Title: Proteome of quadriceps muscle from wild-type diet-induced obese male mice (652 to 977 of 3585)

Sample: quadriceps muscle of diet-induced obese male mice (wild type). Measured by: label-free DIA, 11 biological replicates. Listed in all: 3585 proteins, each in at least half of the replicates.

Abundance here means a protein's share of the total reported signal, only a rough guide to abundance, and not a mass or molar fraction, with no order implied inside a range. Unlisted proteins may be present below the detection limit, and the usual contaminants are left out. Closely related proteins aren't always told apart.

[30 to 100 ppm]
gene,description
Aamdc,Mth938 domain-containing protein
Abcb7,"Iron-sulfur clusters transporter ABCB7, mitochondrial"
Abhd11,sn-1-specific diacylglycerol lipase ABHD11
Abhd12,Lysophosphatidylserine lipase ABHD12
Abi3bp,"ABI gene family, member 3 (NESH)-binding protein"
Acot9,"Acyl-coenzyme A thioesterase 9, mitochondrial"
Acsl6,Long-chain-fatty-acid--CoA ligase 6
Actr2,Actin-related protein 2
Actr3,Actin-related protein 3
Adsl,Adenylosuccinate lyase
Aldh6a1,"Methylmalonate-semialdehyde/malonate-semialdehyde dehydrogenase [acylating], mitochondrial"
Amd2/Amd1,S-adenosylmethionine decarboxylase proenzyme 2
Ankrd2,Ankyrin repeat domain-containing protein 2
Ano10,Anoctamin-10
Anxa7,Annexin A7
Apeh,Acylamino-acid-releasing enzyme
Apobec2,C->U-editing enzyme APOBEC-2
Arhgef6,Rho guanine nucleotide exchange factor 6
Arih1,E3 ubiquitin-protein ligase ARIH1
Arl8b,ADP-ribosylation factor-like protein 8B
Art1,GPI-linked NAD(P)(+)--arginine ADP-ribosyltransferase 1
Asb6,Ankyrin repeat and SOCS box protein 6
Aspn,Asporin
Atp1a1,Sodium/potassium-transporting ATPase subunit alpha-1
Atp1b2,Sodium/potassium-transporting ATPase subunit beta-2
Atp5pf,"ATP synthase peripheral stalk subunit F6, mitochondrial"
Auh,"Methylglutaconyl-CoA hydratase, mitochondrial"
Btf3,Transcription factor BTF3
Camk2g,Calcium/calmodulin-dependent protein kinase type II subunit gamma
Cand2,Cullin-associated NEDD8-dissociated protein 2
Capn1,Calpain-1 catalytic subunit
Capn3,Calpain-3
Carnmt1,Carnosine N-methyltransferase
Cav1,Caveolin-1
Cbr4,3-oxoacyl-[acyl-carrier-protein] reductase
Cct6a,T-complex protein 1 subunit zeta
Cct8,T-complex protein 1 subunit theta
Cdk5,Cyclin-dependent kinase 5
Ces1c,Carboxylesterase 1C
Ces1d,Carboxylesterase 1D
Cfd,Complement factor D
Clpp,"ATP-dependent Clp protease proteolytic subunit, mitochondrial"
Cmpk1,UMP-CMP kinase
Cnbp,CCHC-type zinc finger nucleic acid binding protein
Cobl,Protein cordon-bleu
Col15a1,Collagen alpha-1(XV) chain
Col6a6,Collagen alpha-6(VI) chain
Cops2,COP9 signalosome complex subunit 2
Cops3,COP9 signalosome complex subunit 3
Coq5,"2-methoxy-6-polyprenyl-1,4-benzoquinol methylase, mitochondrial"
Coq6,"Ubiquinone biosynthesis monooxygenase COQ6, mitochondrial"
Coro6,Coronin-6
Cox7a1,"Cytochrome c oxidase subunit 7A1, mitochondrial"
Cradd,Death domain-containing protein CRADD
Crkl,Crk-like protein
Cstdc2,Cystatin domain-containing protein
Cul2,Cullin-2
Cul3,Cullin-3
Cul5,Cullin-5
Cyb5a,"Isoform of P56395, Cytochrome b5"
Cyb5b,Cytochrome b5 type B
Cyrib,CYFIP-related Rac1 interactor B
Dbt,"Lipoamide acyltransferase component of branched-chain alpha-keto acid dehydrogenase complex, mitochondrial"
Dctn1,Dynactin subunit 1
Dctn2,Dynactin subunit 2
Dctn6,Dynactin subunit 6
Dcun1d1,DCN1-like protein 1
Dcun1d2,DCN1-like protein 2
Ddah1,"N(G),N(G)-dimethylarginine dimethylaminohydrolase 1"
Ddx1,ATP-dependent RNA helicase DDX1
Ddx39b,Spliceosome RNA helicase Ddx39b
Derl1,Derlin-1
Dhrs4,Dehydrogenase/reductase SDR family member 4
Dhrs7c,Dehydrogenase/reductase SDR family member 7C
Dnm3,Dynamin-3
Dpysl2,Dihydropyrimidinase-related protein 2
Dusp23,Dual specificity protein phosphatase 23
Dync1h1,Cytoplasmic dynein 1 heavy chain 1
Echs1,"Enoyl-CoA hydratase, mitochondrial"
Eci2,Enoyl-CoA delta isomerase 2
Edf1,Endothelial differentiation-related factor 1
Eef1b,Elongation factor 1-beta
Ehbp1l1,"Isoform of Q99MS7, EH domain-binding protein 1-like protein 1"
Ehd1,EH domain-containing protein 1
Eif2s1,Eukaryotic translation initiation factor 2 subunit 1
Eif3l,Eukaryotic translation initiation factor 3 subunit L
Eml2,Echinoderm microtubule-associated protein-like 2
Erp44,Endoplasmic reticulum resident protein 44
Esyt1,Extended synaptotagmin-1
Fahd2a,"Oxaloacetate tautomerase Fahd2a, mitochondrial"
Farsa,Phenylalanine--tRNA ligase alpha subunit
Farsb,Phenylalanine--tRNA ligase beta subunit
Fbp2,"Fructose-1,6-bisphosphatase isozyme 2"
Fbxo10,F-box only protein 10
Fis1,Mitochondrial fission 1 protein
Fkbp2,Peptidyl-prolyl cis-trans isomerase FKBP2
Fn3k,Fructosamine-3-kinase
Fsd2,Fibronectin type III and SPRY domain-containing protein 2
Ftl1,"Isoform of P29391, Ferritin"
G3bp1,Ras GTPase-activating protein-binding protein 1
Gbe1,"1,4-alpha-glucan-branching enzyme"
Get3,ATPase GET3
Glod4,Glyoxalase domain-containing protein 4
Glul,Glutamine synthetase
Gm20441,"Gm20441 readthrough, Predicted gene 20441"
Gmpr,GMP reductase 1
Gpc1,Glypican-1
Gpd1l,Glycerol-3-phosphate dehydrogenase 1-like protein
Gsn,Gelsolin
Gsr,"Glutathione reductase, mitochondrial"
Gstm4,Glutathione S-transferase Mu 4
Gstt1,Glutathione S-transferase theta-1
H2ac20,Histone H2A type 2-C
H2az1/H2az2,Histone H2A.Z
H2bc18,Histone H2B type 2-B
Hibadh,"3-hydroxyisobutyrate dehydrogenase, mitochondrial"
Hint3,Adenosine 5'-monophosphoramidase HINT3
Hk1,Hexokinase-1
Hmbs,Porphobilinogen deaminase
Hmgb1,High mobility group protein B1
Hnrnpa1,Heterogeneous nuclear ribonucleoprotein A1
Hnrnpab,Heterogeneous nuclear ribonucleoprotein A/B
Hnrnpd,Heterogeneous nuclear ribonucleoprotein D0
Hnrnpl,"Isoform of Q8R081, Heterogeneous nuclear ribonucleoprotein L"
Hsd17b10,"Isoform of O08756, 17beta-hydroxysteroid dehydrogenase type 10/short chain L-3-hydroxyacyl-CoA dehydrogenase"
Hsdl2,Hydroxysteroid dehydrogenase-like protein 2
Idh1,Isocitrate dehydrogenase [NADP] cytoplasmic
Igsf8,"Isoform of Q8R366, Immunoglobulin superfamily member 8"
Ipo5,Importin-5
Ipo7,Importin-7
Itga7,Integrin alpha-7
Itpa,Inosine triphosphate pyrophosphatase
Kera,Keratocan
Khk,"Isoform of P97328, Ketohexokinase"
Klhl31,Kelch-like protein 31
Kpna4,Importin subunit alpha-3
Kpnb1,Importin subunit beta-1
Lactb2,Endoribonuclease LACTB2
Lama2,Laminin subunit alpha-2
Lamb2,Laminin subunit beta-2
Lamc1,Laminin subunit gamma-1
Lamtor5,Ragulator complex protein LAMTOR5
Lap3,Cytosol aminopeptidase
Lcmt1,"Isoform of A0A0U1RNF2, Leucine carboxyl methyltransferase 1"
Letm1,Mitochondrial proton/calcium exchanger protein
Lnpep,Leucyl-cystinyl aminopeptidase
Lonp1,"Lon protease homolog, mitochondrial"
Lrrc20,Leucine-rich repeat-containing protein 20
Lsmem2,Leucine-rich single-pass membrane protein 2
Lypla2,Acyl-protein thioesterase 2
Macroh2a1,Core histone macro-H2A.1
Manf,Mesencephalic astrocyte-derived neurotrophic factor
Map3k20,Mitogen-activated protein kinase kinase kinase 20
Mapk1,Mitogen-activated protein kinase 1
Mapt,"Isoform of P10637, Microtubule-associated protein"
Mbnl1,Muscleblind-like protein 1
Mccc1,"Methylcrotonoyl-CoA carboxylase subunit alpha, mitochondrial"
Mcu,"Calcium uniporter protein, mitochondrial"
Memo1,Protein MEMO1
Metap1,Methionine aminopeptidase 1
Mettl26,Methyltransferase-like 26
Mgll,Monoglyceride lipase
Micos10,MICOS complex subunit Mic10
Mlec,Malectin
Mlycd,"Malonyl-CoA decarboxylase, mitochondrial"
Mmab,Corrinoid adenosyltransferase MMAB
Mrpl37,Large ribosomal subunit protein mL37
Msi2,RNA-binding protein Musashi homolog 2
Msrb3,"Methionine-R-sulfoxide reductase B3, mitochondrial"
mt-Nd2,NADH-ubiquinone oxidoreductase chain 2
Mug1,Murinoglobulin-1
Myh10,"Isoform of Q61879, Myosin-10"
Myo1c,Unconventional myosin-Ic
Nap1l4,Nucleosome assembly protein 1-like 4
Naxd,ATP-dependent (S)-NAD(P)H-hydrate dehydratase
Ndufb10,NADH dehydrogenase [ubiquinone] 1 beta subcomplex subunit 10
Ndufb2,"NADH dehydrogenase [ubiquinone] 1 beta subcomplex subunit 2, mitochondrial"
Nefm,"Isoform of P08553, 160 kDa neurofilament protein"
Nek7,Serine/threonine-protein kinase Nek7
Nexn,"Isoform of Q7TPW1, Ig-like domain-containing protein"
Nit1,Deaminated glutathione amidase
Nit2,Omega-amidase NIT2
Nmnat3,Nicotinamide/nicotinic acid mononucleotide adenylyltransferase 3
Nol3,Nucleolar protein 3
Npepl1,Probable aminopeptidase NPEPL1
Npepps,Puromycin-sensitive aminopeptidase
Nploc4,Nuclear protein localization protein 4 homolog
Nqo1,NAD(P)H dehydrogenase [quinone] 1
Nqo2,Ribosyldihydronicotinamide dehydrogenase [quinone]
Nudt9,"ADP-ribose pyrophosphatase, mitochondrial"
Ostf1,Osteoclast-stimulating factor 1
Otud6b,Deubiquitinase OTUD6B
Oxct1,"Succinyl-CoA:3-ketoacid coenzyme A transferase 1, mitochondrial"
Pabpc1,Polyadenylate-binding protein 1
Pabpc4,"Isoform of Q6PHQ9, Polyadenylate-binding protein"
Pafah1b2,Platelet-activating factor acetylhydrolase IB subunit alpha2
Pcbp1,Poly(rC)-binding protein 1
Pcbp2,Poly(rC)-binding protein 2
Pcx,"Isoform of Q05920, Pyruvate carboxylase"
Pcyox1,Prenylcysteine oxidase 1
Pdcd5,Programmed cell death protein 5
Pdhx,"Pyruvate dehydrogenase protein X component, mitochondrial"
Pdia3,Protein disulfide-isomerase A3
Pdk4,"[Pyruvate dehydrogenase (acetyl-transferring)] kinase isozyme 4, mitochondrial"
Pfn2,Profilin-2
Phb1,Prohibitin 1
Plin4,Perilipin-4
Plpbp,Pyridoxal phosphate homeostasis protein
Pon2,Serum paraoxonase/arylesterase 2
Por,NADPH--cytochrome P450 reductase
Ppa2,"Inorganic pyrophosphatase 2, mitochondrial"
Ppp1r12b,"Isoform of Q8BG95, Protein phosphatase 1 regulatory subunit"
Ppp1r12c,Protein phosphatase 1 regulatory subunit 12C
Ppp2cb,Serine/threonine-protein phosphatase 2A catalytic subunit beta isoform
Ppp2r5a,Serine/threonine-protein phosphatase 2A 56 kDa regulatory subunit alpha isoform
Ppp2r5c,Serine/threonine-protein phosphatase 2A 56 kDa regulatory subunit gamma isoform
Ppp5c,Serine/threonine-protein phosphatase 5
Prkab2,5'-AMP-activated protein kinase subunit beta-2
Prkaca,cAMP-dependent protein kinase catalytic subunit alpha
Prkag1,5'-AMP-activated protein kinase subunit gamma-1
Prr33,"Isoform of Q8C494, Proline-rich protein 33"
Psap,Prosaposin
Psma7,Proteasome subunit alpha type-7
Psmc3,26S proteasome regulatory subunit 6A
Psmc5,26S proteasome regulatory subunit 8
Psmd11,26S proteasome non-ATPase regulatory subunit 11
Psmd14,26S proteasome non-ATPase regulatory subunit 14
Psmd2,26S proteasome non-ATPase regulatory subunit 2
Psmd3,26S proteasome non-ATPase regulatory subunit 3
Psmd6,26S proteasome non-ATPase regulatory subunit 6
Psmd8,26S proteasome non-ATPase regulatory subunit 8
Ptges3,Prostaglandin E synthase 3
Pura,Transcriptional activator protein Pur-alpha
Pyurf,"Protein preY, mitochondrial"
Rab14,Ras-related protein Rab-14
Rab18,Ras-related protein Rab-18
Rad23a,UV excision repair protein RAD23 homolog A
Rala,Ras-related protein Ral-A
Rbm39,RNA-binding protein 39
Rer1,Protein RER1
Rnf123,E3 ubiquitin-protein ligase RNF123
Rnh1,Ribonuclease inhibitor
Rnpep,Aminopeptidase B
Rpl11,Large ribosomal subunit protein uL5
Rpl22,Large ribosomal subunit protein eL22
Rpl23,Large ribosomal subunit protein uL14
Rpl24,Large ribosomal subunit protein eL24
Rpl34,Large ribosomal subunit protein eL34
Rpl35a,Large ribosomal subunit protein eL33
Rpl37a,Large ribosomal subunit protein eL43
Rpl5,Large ribosomal subunit protein uL18
Rpl7,Large ribosomal subunit protein uL30
Rpl8,Large ribosomal subunit protein uL2
Rplp0,Large ribosomal subunit protein uL10
Rplp2,Large ribosomal subunit protein P2
Rpn2,Dolichyl-diphosphooligosaccharide--protein glycosyltransferase subunit 2
Rps12,Small ribosomal subunit protein eS12
Rps15,Small ribosomal subunit protein uS19
Rps16,Small ribosomal subunit protein uS9
Rps19,Small ribosomal subunit protein eS19
Rps20,Small ribosomal subunit protein uS10
Rps21,Small ribosomal subunit protein eS21
Rps25,Small ribosomal subunit protein eS25
Rps6ka3,Ribosomal protein S6 kinase alpha-3
Rps7,Small ribosomal subunit protein eS7
Rps8,Small ribosomal subunit protein eS8
Rpsa,Small ribosomal subunit protein uS2
RtcA,RNA 3'-terminal phosphate cyclase
Rtn4ip1,"Isoform of Q924D0, Reticulon-4-interacting protein 1, mitochondrial"
RTRAF,"RNA transcription, translation and transport factor protein"
S100a10,Protein S100-A10
Sacm1l,Phosphatidylinositol-3-phosphatase SAC1
Sar1b,Small COPII coat GTPase SAR1B
Sccpdh,Saccharopine dehydrogenase-like oxidoreductase
Scp2,Sterol carrier protein 2
Septin2,Septin-2
Serbp1,SERPINE1 mRNA-binding protein 1
Serpina1b,Alpha-1-antitrypsin 1-2
Sirt2,NAD-dependent protein deacetylase sirtuin-2
Skp1,S-phase kinase-associated protein 1
Slc25a20,Mitochondrial carnitine/acylcarnitine carrier protein
Slc27a1,Long-chain fatty acid transport protein 1
Slmap,Sarcolemmal membrane-associated protein
Smtnl2,Smoothelin-like protein 2
Smyd2,N-lysine methyltransferase SMYD2
Snx3,Sorting nexin-3
Sptbn2,Spectrin beta chain
Stim1,Stromal interaction molecule 1
Strn4,Striatin-4
Stxbp1,Syntaxin-binding protein 1
Suclg2,"Succinate--CoA ligase [GDP-forming] subunit beta, mitochondrial"
Suox,"Sulfite oxidase, mitochondrial"
Surf4,Surfeit locus protein 4
Syne2,Nesprin-2
Synpo,Synaptopodin
Taco1,Translational activator of cytochrome c oxidase 1
Tagln,Transgelin
Tapt1,Transmembrane anterior posterior transformation protein 1
Thbs4,Thrombospondin-4
Thop1,"Isoform of Q8C1A5, Thimet oligopeptidase"
Timm9,Mitochondrial import inner membrane translocase subunit Tim9
Tkt,Transketolase
Tmem167a,Protein kish-A
Tns1,"Isoform of E9Q0S6, Tensin 1"
Tnxb,Tenascin XB
Tollip,Toll-interacting protein
Tomm70,Mitochondrial import receptor subunit TOM70
Tor1b,Torsin-1B
Ttn,"Isoform of A2ASS6, Titin"
Txlnb,Beta-taxilin
Txn2,"Thioredoxin, mitochondrial"
Txnl1,Thioredoxin-like protein 1
Txnrd2,"Isoform of Q9JLT4, Thioredoxin-disulfide reductase"
Uba1,Ubiquitin-like modifier-activating enzyme 1
Ubac1,Ubiquitin-associated domain-containing protein 1
Uchl3,Ubiquitin carboxyl-terminal hydrolase isozyme L3
Ufd1,Ubiquitin recognition factor in ER-associated degradation protein 1
Ugt2b34,UDP-glucuronosyltransferase
Uqcc2,Ubiquinol-cytochrome c reductase complex assembly factor 2
Usp15,Ubiquitin carboxyl-terminal hydrolase 15
Usp9x,"Isoform of P70398, Ubiquitinyl hydrolase 1"
Vapb,Vesicle-associated membrane protein-associated protein B
Vim,Vimentin
Vwa8,von Willebrand factor A domain-containing protein 8
Xirp1,"Isoform of O70373, Xin actin-binding repeat-containing protein 1"
Ywhaz,14-3-3 protein zeta/delta